## TG 18:1_18:1_20:3

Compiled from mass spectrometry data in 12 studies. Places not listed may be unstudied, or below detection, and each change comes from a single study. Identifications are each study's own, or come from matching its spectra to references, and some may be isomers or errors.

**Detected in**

  blood plasma (Homo sapiens) [2 studies]
  right ventricle (Ovis aries) [2 studies]
  Angus cells (Canis lupus familiaris) [1 study]
  CML6M cells (Canis lupus familiaris) [1 study]
  CMT12 cells (Canis lupus familiaris) [1 study]
  CMT27 cells (Canis lupus familiaris) [1 study]
  D17 cells (Canis lupus familiaris) [1 study]
  Den-HSA cells (Canis lupus familiaris) [1 study]
  Moresco cells (Canis lupus familiaris) [1 study]
  Nike cells (Canis lupus familiaris) [1 study]
  OSA8 cells (Canis lupus familiaris) [1 study]
  Yamane cells (Canis lupus familiaris) [1 study]
  bone (Homo sapiens) [1 study]
  U2OS cells (Homo sapiens) [1 study]
  Hep3B cells (Homo sapiens) [1 study]
  blood serum (Mus musculus) [1 study]
  lung (Mus musculus) [1 study]
  lung (Mus musculus with Mycobacterium tuberculosis) [1 study]
  heart (Mus musculus) [1 study]
  bone marrow-derived macrophages (Mus musculus) [1 study]

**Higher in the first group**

  Alport syndrome vs healthy control — blood plasma of adult human donors — 1.5× (n=20)
  diabetic kidney disease vs healthy control — blood plasma of adult human donors — 1.8× (n=15)
  high-fat diet vs chow diet, both with plain water — serum of adult male C57BL/6 mice — 1.6× (n=11)
  LPS plus IFNγ vs untreated — bone marrow-derived macrophages from mice — 70× (n=4)
  dimerizer (8 h) vs untreated — human U2OS osteosarcoma cells expressing Dmr-PERK — 1.9× (n=3)
  dimerizer (24 h) vs untreated — human U2OS osteosarcoma cells expressing Dmr-PERK — 3.8× (n=3)